## Protein content of cardiomyocytes isolated from untreated mouse hearts (rows 1–302 of 907)

Cardiomyocytes were isolated from the hearts of untreated control mice and their whole-cell proteins were extracted in urea/thiourea, digested with trypsin and measured by label-free data-independent mass spectrometry. These animals serve as the baseline for a model in which chronic isoproterenol, a β-adrenergic agonist, drives pathological cardiac hypertrophy.

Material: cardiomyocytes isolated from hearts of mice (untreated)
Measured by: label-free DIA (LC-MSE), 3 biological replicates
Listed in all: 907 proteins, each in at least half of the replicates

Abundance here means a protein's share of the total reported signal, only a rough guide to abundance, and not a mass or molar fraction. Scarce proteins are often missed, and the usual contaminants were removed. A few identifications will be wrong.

| rank | symbol | name | abundance (%) |
| --- | --- | --- | --- |
| 1 | Myh6/Cux1 | Myosin-6 | 3.6 |
| 2 | Atp5f1b | ATP synthase F(1) complex catalytic subunit beta, mitochondrial | 2.1 |
| 3 | Myl2 | Myosin regulatory light chain 2, ventricular/cardiac muscle isoform | 1.8 |
| 4 | Myl3 | Myosin light chain 3 | 1.6 |
| 5 | Acta2/Actg2/Actc1 | Actin, aortic smooth muscle | 1.6 |
| 6 | Decr1 | 2,4-dienoyl-CoA reductase [(3E)-enoyl-CoA-producing], mitochondrial | 1.3 |
| 7 | Acta1 | Actin, alpha skeletal muscle | 1.3 |
| 8 | Atp5f1a | ATP synthase F(1) complex subunit alpha, mitochondrial | 1.3 |
| 9 | Ckmt2/Csnk2a2 | Creatine kinase S-type, mitochondrial | 1.2 |
| 10 | Hadha | Trifunctional enzyme subunit alpha, mitochondrial | 1.1 |
| 11 | Mdh2 | Malate dehydrogenase, mitochondrial | 1.1 |
| 12 | Atp5po | ATP synthase peripheral stalk subunit OSCP, mitochondrial | 1.1 |
| 13 | Acadl | Long-chain specific acyl-CoA dehydrogenase, mitochondrial | 0.88 |
| 14 | Mb | Myoglobin | 0.86 |
| 15 | Tnni3 | Troponin I, cardiac muscle | 0.84 |
| 16 | Idh3a | Isocitrate dehydrogenase [NAD] subunit alpha, mitochondrial | 0.83 |
| 17 | Hadh | Hydroxyacyl-coenzyme A dehydrogenase, mitochondrial | 0.79 |
| 18 | Cox4i1 | Cytochrome c oxidase subunit 4 isoform 1, mitochondrial | 0.77 |
| 19 | Uqcrc2 | Cytochrome b-c1 complex subunit 2, mitochondrial | 0.77 |
| 20 | Ryr2 | Ryanodine receptor 2 | 0.76 |
| 21 | Tnnt2 | Troponin T, cardiac muscle | 0.71 |
| 22 | Atp2a2 | Sarcoplasmic/endoplasmic reticulum calcium ATPase 2 | 0.69 |
| 23 | Aco2 | Aconitate hydratase, mitochondrial | 0.66 |
| 24 | Eno3 | Beta-enolase | 0.66 |
| 25 | COXII | Cytochrome c oxidase subunit 2 | 0.64 |
| 26 | Gstm1 | Glutathione S-transferase Mu 1 | 0.64 |
| 27 | Tpm1 | Tropomyosin alpha-1 chain | 0.6 |
| 28 | Casq2 | Calsequestrin-2 | 0.59 |
| 29 | Slc25a5 | ADP/ATP translocase 2 | 0.57 |
| 30 | Dlst | Dihydrolipoyllysine-residue succinyltransferase component of 2-oxoglutarate dehydrogenase complex, mitochondrial | 0.54 |
| 31 | Cox5a | Cytochrome c oxidase subunit 5A, mitochondrial | 0.53 |
| 32 | Idh2 | Isocitrate dehydrogenase [NADP], mitochondrial | 0.53 |
| 33 | Acadm | Medium-chain specific acyl-CoA dehydrogenase, mitochondrial | 0.53 |
| 34 | Slc25a4 | Uncharacterized protein | 0.52 |
| 35 | Psma1 | Proteasome subunit alpha type-1 | 0.51 |
| 36 | Slc25a3 | Solute carrier family 25 member 3 | 0.49 |
| 37 | Got2 | Aspartate aminotransferase, mitochondrial | 0.49 |
| 38 | Cox6b1 | Cytochrome c oxidase subunit 6B1 | 0.48 |
| 39 | Cs | Citrate synthase, mitochondrial | 0.47 |
| 40 | Mdh1 | Malate dehydrogenase, cytoplasmic | 0.47 |
| 41 | Etfa | Electron transfer flavoprotein subunit alpha, mitochondrial | 0.46 |
| 42 | Gapdh | Glyceraldehyde-3-phosphate dehydrogenase | 0.45 |
| 43 | Uqcrfs1 | Cytochrome b-c1 complex subunit Rieske, mitochondrial | 0.45 |
| 44 | Fh | Fumarate hydratase, mitochondrial | 0.45 |
| 45 | Atp5pb | ATP synthase peripheral stalk subunit b, mitochondrial | 0.42 |
| 46 | Fabp3 | Fatty acid-binding protein, heart | 0.42 |
| 47 | Ndufs3 | NADH dehydrogenase [ubiquinone] iron-sulfur protein 3, mitochondrial | 0.41 |
| 48 | Plcb4 | Phosphoinositide phospholipase C | 0.4 |
| 49 | Slc25a31 | ADP/ATP translocase 4 | 0.4 |
| 50 | Dld | Dihydrolipoyl dehydrogenase, mitochondrial | 0.39 |
| 51 | Atp5f1d | ATP synthase F(1) complex subunit delta, mitochondrial | 0.39 |
| 52 | Pdha1 | Pyruvate dehydrogenase E1 component subunit alpha, somatic form, mitochondrial | 0.39 |
| 53 | Tmod1 | Tropomodulin-1 | 0.39 |
| 54 | Uqcrh | Cytochrome b-c1 complex subunit 6, mitochondrial | 0.37 |
| 55 | Oxct1 | Succinyl-CoA:3-ketoacid coenzyme A transferase 1, mitochondrial | 0.37 |
| 56 | Ldhb | L-lactate dehydrogenase B chain | 0.36 |
| 57 | Pdhb | Pyruvate dehydrogenase E1 component subunit beta, mitochondrial | 0.36 |
| 58 | Myh13 | Myosin, heavy polypeptide 13, skeletal muscle | 0.36 |
| 59 | Pcca | Propionyl-CoA carboxylase alpha chain, mitochondrial | 0.36 |
| 60 | Cycs | Cytochrome c, somatic | 0.36 |
| 61 | Ndufs1 | NADH-ubiquinone oxidoreductase 75 kDa subunit, mitochondrial | 0.35 |
| 62 | Gstm7 | Gstm7 protein | 0.34 |
| 63 | Etfdh | Electron transfer flavoprotein-ubiquinone oxidoreductase, mitochondrial | 0.34 |
| 64 | Adamts18 | A disintegrin and metalloproteinase with thrombospondin motifs 18 | 0.34 |
| 65 | Aldoa | Fructose-bisphosphate aldolase A | 0.34 |
| 66 | Dsp | Desmoplakin | 0.34 |
| 67 | Hadhb | Trifunctional enzyme subunit beta, mitochondrial | 0.33 |
| 68 | Tnnc1 | Troponin C, slow skeletal and cardiac muscles | 0.33 |
| 69 | Ndufa4 | Cytochrome c oxidase subunit NDUFA4 | 0.32 |
| 70 | Clpp | ATP-dependent Clp protease proteolytic subunit, mitochondrial | 0.31 |
| 71 | Etfb | Electron transfer flavoprotein subunit beta | 0.3 |
| 72 | Ogdh/Vps16 | 2-oxoglutarate dehydrogenase complex component E1 | 0.3 |
| 73 | Vim | Vimentin | 0.3 |
| 74 | Sdha | Succinate dehydrogenase [ubiquinone] flavoprotein subunit, mitochondrial | 0.29 |
| 75 | Q62319 | Titin | 0.29 |
| 76 | Acaa2 | 3-ketoacyl-CoA thiolase, mitochondrial | 0.29 |
| 77 | Hspd1 | 60 kDa heat shock protein, mitochondrial | 0.28 |
| 78 | Actn3 | Alpha-actinin-3 | 0.28 |
| 79 | Rag1/Asnsd1 | V(D)J recombination-activating protein 1 | 0.28 |
| 80 | Sucla2 | Succinate--CoA ligase [ADP-forming] subunit beta, mitochondrial | 0.27 |
| 81 | Trap1 | Heat shock protein 75 kDa, mitochondrial | 0.26 |
| 82 | Myom2 | Myomesin 2 | 0.26 |
| 83 | Mast4 | Microtubule-associated serine/threonine-protein kinase 4 | 0.25 |
| 84 | Acadvl | Very long-chain specific acyl-CoA dehydrogenase, mitochondrial | 0.25 |
| 85 | Vdac2 | Non-selective voltage-gated ion channel VDAC2 | 0.24 |
| 86 | Mup18 | Major urinary protein 18 | 0.24 |
| 87 | Fbn1 | Fibrillin-1 | 0.24 |
| 88 | Vwa8/Parg | von Willebrand factor A domain-containing protein 8 | 0.24 |
| 89 | Atp5mf | ATP synthase F(0) complex subunit f, mitochondrial | 0.24 |
| 90 | Cox5b | Cytochrome c oxidase subunit 5B, mitochondrial | 0.24 |
| 91 | Sorbs1 | Sorbin and SH3 domain-containing protein 1 | 0.24 |
| 92 | Atp5pd | ATP synthase peripheral stalk subunit d, mitochondrial | 0.23 |
| 93 | Acss1 | Acetyl-coenzyme A synthetase 2-like, mitochondrial | 0.23 |
| 94 | Pfkm | ATP-dependent 6-phosphofructokinase, muscle type | 0.23 |
| 95 | Tln2 | Talin-2 | 0.22 |
| 96 | Uqcrc1 | Cytochrome b-c1 complex subunit 1, mitochondrial | 0.22 |
| 97 | Gtf2f1 | General transcription factor IIF subunit 1 | 0.22 |
| 98 | Cyc1 | Cytochrome c1, heme protein, mitochondrial | 0.21 |
| 99 | Ndufv2 | NADH dehydrogenase [ubiquinone] flavoprotein 2, mitochondrial | 0.21 |
| 100 | Srl | Sarcalumenin | 0.21 |
| 101 | Uqcrb | Cytochrome b-c1 complex subunit 7 | 0.21 |
| 102 | Acads | Short-chain specific acyl-CoA dehydrogenase, mitochondrial | 0.21 |
| 103 | Atp1a2 | Sodium/potassium-transporting ATPase subunit alpha-2 | 0.21 |
| 104 | Ehd2 | EH domain-containing protein 2 | 0.2 |
| 105 | Cox6c | Cytochrome c oxidase subunit 6C | 0.2 |
| 106 | Pln | Phospholamban | 0.2 |
| 107 | Dlat | Dihydrolipoyllysine-residue acetyltransferase component of pyruvate dehydrogenase complex, mitochondrial | 0.2 |
| 108 | Des/Nefl/Nefh/… | Desmin | 0.19 |
| 109 | Mybpc3 | Myosin-binding protein C, cardiac-type | 0.19 |
| 110 | Tubb1 | Tubulin beta-1 chain | 0.19 |
| 111 | Pygb | Glycogen phosphorylase, brain form | 0.19 |
| 112 | Ndufv1 | NADH dehydrogenase [ubiquinone] flavoprotein 1, mitochondrial | 0.18 |
| 113 | Ndufs2 | NADH dehydrogenase [ubiquinone] iron-sulfur protein 2, mitochondrial | 0.18 |
| 114 | Immt | MICOS complex subunit Mic60 | 0.17 |
| 115 | Plec | Plectin 10 | 0.17 |
| 116 | Skint1/Skint5 | Selection and upkeep of intraepithelial T-cells protein 1 | 0.17 |
| 117 | Atp5mg | ATP synthase F(0) complex subunit g, mitochondrial | 0.17 |
| 118 | Msn | Moesin | 0.17 |
| 119 | Hspa9 | Stress-70 protein, mitochondrial | 0.17 |
| 120 | Nipsnap2 | Protein NipSnap homolog 2 | 0.17 |
| 121 | Ndufa13 | NADH dehydrogenase [ubiquinone] 1 alpha subcomplex subunit 13 | 0.17 |
| 122 | Ddx47 | Probable ATP-dependent RNA helicase DDX47 | 0.16 |
| 123 | Ndufa10 | NADH dehydrogenase [ubiquinone] 1 alpha subcomplex subunit 10, mitochondrial | 0.16 |
| 124 | Fermt2 | Fermitin family homolog 2 | 0.16 |
| 125 | H4c1 | Histone H4 | 0.16 |
| 126 | Pgam2 | Phosphoglycerate mutase 2 | 0.15 |
| 127 | Fap | Prolyl endopeptidase FAP | 0.15 |
| 128 | Atp5pf | ATP synthase peripheral stalk subunit F6, mitochondrial | 0.15 |
| 129 | Acat1 | Acetyl-CoA acetyltransferase, mitochondrial | 0.15 |
| 130 | Sod2 | Superoxide dismutase [Mn], mitochondrial | 0.15 |
| 131 | Ndufb10 | NADH dehydrogenase [ubiquinone] 1 beta subcomplex subunit 10 | 0.15 |
| 132 | Gatd3 | Glutamine amidotransferase-like class 1 domain-containing protein 3, mitochondrial | 0.15 |
| 133 | Ehd1 | EH domain-containing protein 1 | 0.15 |
| 134 | Cep170 | Centrosomal protein of 170 kDa | 0.15 |
| 135 | Echs1 | Enoyl-CoA hydratase, mitochondrial | 0.15 |
| 136 | Bcor | BCL-6 corepressor | 0.15 |
| 137 | Pdcd5 | Programmed cell death protein 5 | 0.14 |
| 138 | Slc25a11 | Mitochondrial 2-oxoglutarate/malate carrier protein | 0.14 |
| 139 | Cryab | Alpha-crystallin B chain | 0.14 |
| 140 | H3c2 | Histone H3.2 | 0.14 |
| 141 | Hspa8 | Heat shock cognate 71 kDa protein | 0.14 |
| 142 | Acsl1 | Long-chain-fatty-acid--CoA ligase 1 | 0.14 |
| 143 | Atp1a1 | Sodium/potassium-transporting ATPase subunit alpha-1 | 0.14 |
| 144 | Ppp2r3d | Serine/threonine-protein phosphatase 2A regulatory subunit B'' subunit delta | 0.14 |
| 145 | Zc3h13 | Zinc finger CCCH domain-containing protein 13 | 0.14 |
| 146 | Myh4 | Myosin-4 | 0.14 |
| 147 | Cox6a2 | Cytochrome c oxidase subunit 6A2, mitochondrial | 0.14 |
| 148 | Hist2h2aa1/H2ac4/H2ac6/… | Histone H2A type 2-A | 0.14 |
| 149 | Fabp4/Fabp9/Pmp2 | Fatty acid-binding protein, adipocyte | 0.13 |
| 150 | Eci1 | Enoyl-CoA delta isomerase 1, mitochondrial | 0.13 |
| 151 | Myh10 | Myosin-10 | 0.13 |
| 152 | Mcee | Methylmalonyl-CoA epimerase, mitochondrial | 0.13 |
| 153 | Actn1 | Alpha-actinin-1 | 0.13 |
| 154 | Aldh6a1 | Methylmalonate-semialdehyde/malonate-semialdehyde dehydrogenase [acylating], mitochondrial | 0.13 |
| 155 | Cpt1b | Carnitine O-palmitoyltransferase 1, muscle isoform | 0.13 |
| 156 | Myl6 | MCG140959, isoform CRA_a | 0.13 |
| 157 | Ctnnd2 | Catenin delta-2 | 0.13 |
| 158 | Eef1a2 | Elongation factor 1-alpha 2 | 0.13 |
| 159 | H3-5/H3-3a | Histone H3.3C | 0.13 |
| 160 | Rab3c | Ras-related protein Rab-3C | 0.13 |
| 161 | Got1 | Aspartate aminotransferase, cytoplasmic | 0.13 |
| 162 | Myoz2 | Myozenin-2 | 0.13 |
| 163 | Rmdn1 | Regulator of microtubule dynamics protein 1 | 0.12 |
| 164 | Trim72 | Tripartite motif-containing protein 72 | 0.12 |
| 165 | Ldb3 | LIM domain-binding protein 3 | 0.12 |
| 166 | Nphp3 | Nephrocystin-3 | 0.12 |
| 167 | Agl | Amylo-1,6-glucosidase, 4-alpha-glucanotransferase | 0.12 |
| 168 | Ndufb8 | NADH dehydrogenase [ubiquinone] 1 beta subcomplex subunit 8, mitochondrial | 0.12 |
| 169 | Tbl1x/Tbl1xr1 | F-box-like/WD repeat-containing protein TBL1X | 0.12 |
| 170 | Acot13 | Acyl-coenzyme A thioesterase 13 | 0.12 |
| 171 | Ndufab1 | Acyl carrier protein, mitochondrial | 0.12 |
| 172 | Atp2c1 | Calcium-transporting ATPase type 2C member 1 | 0.12 |
| 173 | Sdhb | Succinate dehydrogenase [ubiquinone] iron-sulfur subunit, mitochondrial | 0.12 |
| 174 | Mtco1 | Cytochrome c oxidase subunit 1 | 0.11 |
| 175 | Hsd17b8 | (3R)-3-hydroxyacyl-CoA dehydrogenase | 0.11 |
| 176 | Crip2 | Cysteine-rich protein 2 | 0.11 |
| 177 | Atp5f1e | ATP synthase F(1) complex subunit epsilon, mitochondrial | 0.11 |
| 178 | Prdx5 | Peroxiredoxin-5, mitochondrial | 0.11 |
| 179 | Dync1h1 | Cytoplasmic dynein 1 heavy chain 1 | 0.11 |
| 180 | Idh3g | Isocitrate dehydrogenase [NAD] subunit gamma 1, mitochondrial | 0.11 |
| 181 | Cox7a1 | Cytochrome c oxidase subunit 7A1, mitochondrial | 0.11 |
| 182 | Atp5me | ATP synthase F(0) complex subunit e, mitochondrial | 0.11 |
| 183 | Ndufs5 | NADH dehydrogenase [ubiquinone] iron-sulfur protein 5 | 0.11 |
| 184 | Lonp1 | Lon protease homolog, mitochondrial | 0.11 |
| 185 | Pkm | Pyruvate kinase PKM | 0.1 |
| 186 | Acot2 | Acyl-coenzyme A thioesterase 2, mitochondrial | 0.1 |
| 187 | Idh3b | Isocitrate dehydrogenase | 0.1 |
| 188 | Atp2a3 | Sarcoplasmic/endoplasmic reticulum calcium ATPase 3 | 0.1 |
| 189 | Gm5925 | EG546185 protein | 0.1 |
| 190 | Ak1 | Adenylate kinase isoenzyme 1 | 0.1 |
| 191 | Cdh23 | Cadherin-23 | 0.1 |
| 192 | Ccdc141 | Coiled-coil domain-containing protein 141 | 0.1 |
| 193 | Atp5mk | ATP synthase F(0) complex subunit k, mitochondrial | 0.099 |
| 194 | Ndufb4 | NADH dehydrogenase [ubiquinone] 1 beta subcomplex subunit 4 | 0.098 |
| 195 | Myom1 | Myomesin-1 | 0.098 |
| 196 | Prdm11 | PR domain-containing protein 11 | 0.096 |
| 197 | Ivd | Isovaleryl-CoA dehydrogenase, mitochondrial | 0.095 |
| 198 | Suclg1 | Succinate--CoA ligase [ADP/GDP-forming] subunit alpha, mitochondrial | 0.095 |
| 199 | Ahnak | AHNAK | 0.094 |
| 200 | Nebl | Nebulette | 0.092 |
| 201 | Ndufa6 | NADH dehydrogenase [ubiquinone] 1 alpha subcomplex subunit 6 | 0.09 |
| 202 | Ech1 | Delta(3,5)-Delta(2,4)-dienoyl-CoA isomerase, mitochondrial | 0.09 |
| 203 | Dmd | Dystrophin | 0.09 |
| 204 | Pygm | Glycogen phosphorylase, muscle form | 0.089 |
| 205 | Ckm | Creatine kinase M-type | 0.088 |
| 206 | Myh7 | Myosin-7 | 0.088 |
| 207 | Ndufa9 | NADH dehydrogenase [ubiquinone] 1 alpha subcomplex subunit 9, mitochondrial | 0.088 |
| 208 | Ldha | L-lactate dehydrogenase A chain | 0.086 |
| 209 | Sptbn1/Pacsin3 | Spectrin beta chain, non-erythrocytic 1 | 0.086 |
| 210 | Hk1 | Hexokinase-1 | 0.086 |
| 211 | Eci2 | Enoyl-CoA delta isomerase 2 | 0.084 |
| 212 | Myl6b | Myosin light chain 6B | 0.084 |
| 213 | Slc25a12 | Electrogenic aspartate/glutamate antiporter SLC25A12, mitochondrial | 0.083 |
| 214 | Ndufs6 | NADH dehydrogenase [ubiquinone] iron-sulfur protein 6, mitochondrial | 0.083 |
| 215 | Tufm | Elongation factor Tu, mitochondrial | 0.083 |
| 216 | Ndufa8 | NADH dehydrogenase [ubiquinone] 1 alpha subcomplex subunit 8 | 0.082 |
| 217 | Tmod4 | Tropomodulin-4 | 0.081 |
| 218 | Elk4 | ETS domain-containing protein Elk-4 | 0.081 |
| 219 | Pgk1 | Phosphoglycerate kinase 1 | 0.08 |
| 220 | Csrp3 | Cysteine and glycine-rich protein 3 | 0.078 |
| 221 | Upf2 | Regulator of nonsense transcripts 2 | 0.078 |
| 222 | Rb1cc1 | RB1-inducible coiled-coil protein 1 | 0.078 |
| 223 | Hectd4 | HECT domain E3 ubiquitin protein ligase 4 | 0.078 |
| 224 | Ndufs8 | NADH dehydrogenase [ubiquinone] iron-sulfur protein 8, mitochondrial | 0.077 |
| 225 | Aldh4a1 | Delta-1-pyrroline-5-carboxylate dehydrogenase, mitochondrial | 0.076 |
| 226 | Nme1/Nme2 | Nucleoside diphosphate kinase A | 0.075 |
| 227 | Samm50 | Sorting and assembly machinery component 50 homolog | 0.075 |
| 228 | Macrod2 | ADP-ribose glycohydrolase MACROD2 | 0.075 |
| 229 | Coq9 | Ubiquinone biosynthesis protein COQ9, mitochondrial | 0.073 |
| 230 | Myh2 | Myosin-2 | 0.073 |
| 231 | Myh9/Morc4 | Myosin-9 | 0.071 |
| 232 | Glud1 | Glutamate dehydrogenase 1, mitochondrial | 0.07 |
| 233 | Prdx3 | Thioredoxin-dependent peroxide reductase, mitochondrial | 0.069 |
| 234 | Tpi1 | Triosephosphate isomerase | 0.069 |
| 235 | Ndufb11 | NADH dehydrogenase [ubiquinone] 1 beta subcomplex subunit 11, mitochondrial | 0.068 |
| 236 | Ndufs4 | NADH dehydrogenase [ubiquinone] iron-sulfur protein 4, mitochondrial | 0.067 |
| 237 | Aifm1 | Apoptosis-inducing factor 1, mitochondrial | 0.065 |
| 238 | Hmcn2/Sclt1/Ppp1r37 | Hemicentin-2 | 0.065 |
| 239 | Gm9753 | Uncharacterized protein | 0.065 |
| 240 | Hras | GTPase HRas | 0.064 |
| 241 | Mlh3 | MutL-like protein 3 | 0.063 |
| 242 | Gnai2/Gnai1 | Guanine nucleotide-binding protein G(i) subunit alpha-2 | 0.063 |
| 243 | Q61852 | Smooth muscle gamma-actin | 0.063 |
| 244 | Gsta1 | Glutathione S-transferase A1 | 0.061 |
| 245 | Myh7b | Myosin-7B | 0.061 |
| 246 | Ndufb9 | NADH dehydrogenase [ubiquinone] 1 beta subcomplex subunit 9 | 0.06 |
| 247 | Fam162a | Protein FAM162A | 0.06 |
| 248 | Ndufs7 | NADH dehydrogenase [ubiquinone] iron-sulfur protein 7, mitochondrial | 0.059 |
| 249 | Zmym3 | Zinc finger MYM-type protein 3 | 0.059 |
| 250 | Eno1 | Alpha-enolase | 0.059 |
| 251 | Atp2a1 | Sarcoplasmic/endoplasmic reticulum calcium ATPase 1 | 0.059 |
| 252 | Ndrg2 | Protein NDRG2 | 0.056 |
| 253 | Ndufb5 | NADH dehydrogenase [ubiquinone] 1 beta subcomplex subunit 5, mitochondrial | 0.056 |
| 254 | Psmc5 | 26S proteasome regulatory subunit 8 | 0.056 |
| 255 | Sf3b2 | Splicing factor 3B subunit 2 | 0.055 |
| 256 | Vdac3/Cdc37l1 | Non-selective voltage-gated ion channel VDAC3 | 0.055 |
| 257 | Renbp | N-acylglucosamine 2-epimerase | 0.055 |
| 258 | Shroom3 | Protein Shroom3 | 0.054 |
| 259 | Hspa2 | Heat shock-related 70 kDa protein 2 | 0.054 |
| 260 | Hspe1 | 10 kDa heat shock protein, mitochondrial | 0.053 |
| 261 | Ndufb3 | NADH dehydrogenase [ubiquinone] 1 beta subcomplex subunit 3 | 0.053 |
| 262 | C1qbp | Complement component 1 Q subcomponent-binding protein, mitochondrial | 0.053 |
| 263 | Cenpe/Ccdc154 | Centromere-associated protein E | 0.053 |
| 264 | Pgam1 | Phosphoglycerate mutase 1 | 0.052 |
| 265 | Gstp1 | Glutathione S-transferase P 1 | 0.052 |
| 266 | Gpi | Glucose-6-phosphate isomerase | 0.051 |
| 267 | Cenpf | Centromere protein F | 0.051 |
| 268 | Smyd1 | Histone-lysine N-methyltransferase Smyd1 | 0.05 |
| 269 | Phb1 | Prohibitin 1 | 0.05 |
| 270 | Flna | Filamin-A | 0.05 |
| 271 | Tsfm | Elongation factor Ts, mitochondrial | 0.05 |
| 272 | Ttn | Uncharacterized protein | 0.05 |
| 273 | Ywhae/Ywhah | 14-3-3 protein epsilon | 0.049 |
| 274 | Sod1 | Superoxide dismutase [Cu-Zn] | 0.049 |
| 275 | Myh11 | MKIAA0866 protein | 0.049 |
| 276 | Acot8 | Acyl-coenzyme A thioesterase 8 | 0.049 |
| 277 | Myh14 | Myosin-14 | 0.049 |
| 278 | Aldh2 | Aldehyde dehydrogenase, mitochondrial | 0.049 |
| 279 | Akr1b1/Akr1c13 | Aldo-keto reductase family 1 member B1 | 0.049 |
| 280 | Atp5f1c | ATP synthase F(1) complex subunit gamma, mitochondrial | 0.049 |
| 281 | Ogdhl | Ogdhl protein | 0.049 |
| 282 | Cisd1 | CDGSH iron-sulfur domain-containing protein 1 | 0.049 |
| 283 | Ndufc2 | NADH dehydrogenase [ubiquinone] 1 subunit C2 | 0.048 |
| 284 | S100a1 | Protein S100-A1 | 0.048 |
| 285 | Hsp90ab1 | Heat shock protein HSP 90-beta | 0.048 |
| 286 | Mtx2 | Metaxin-2 | 0.047 |
| 287 | Plxna1 | Plexin-A1 | 0.047 |
| 288 | Glod4 | Glyoxalase domain-containing protein 4 | 0.047 |
| 289 | Gcsh | Glycine cleavage system H protein, mitochondrial | 0.047 |
| 290 | Ndufa7 | NADH dehydrogenase [ubiquinone] 1 alpha subcomplex subunit 7 | 0.046 |
| 291 | Ctnna1 | Catenin alpha-1 | 0.046 |
| 292 | Slc25a13 | Electrogenic aspartate/glutamate antiporter SLC25A13, mitochondrial | 0.045 |
| 293 | Uqcrq | Cytochrome b-c1 complex subunit 8 | 0.045 |
| 294 | ND5 | NADH-ubiquinone oxidoreductase chain 5 | 0.045 |
| 295 | Fxyd1 | Phospholemman | 0.045 |
| 296 | Farp1 | FERM, ARHGEF and pleckstrin domain-containing protein 1 | 0.045 |
| 297 | Apoo | MICOS complex subunit Mic26 | 0.044 |
| 298 | Actbl2 | Beta-actin-like protein 2 | 0.044 |
| 299 | Park7 | Parkinson disease protein 7 homolog | 0.044 |
| 300 | Cep290 | Centrosomal protein of 290 kDa | 0.044 |
| 301 | Cpt2 | Carnitine O-palmitoyltransferase 2, mitochondrial | 0.044 |
| 302 | Me3 | NADP-dependent malic enzyme, mitochondrial | 0.044 |

Ventricular sarcomere proteins (cardiac myosin heavy chain Myh6, ventricular Myl2, Myl3, cardiac troponins I and T) rank near the top, alongside ATP synthase, creatine kinase S-type and many fatty-acid oxidation and citric-acid-cycle enzymes, reflecting the heavily mitochondrial, fat-burning metabolism of adult heart muscle. The atrial light chain Myl7 sits far below its ventricular counterpart Myl2, consistent with mostly ventricular cells.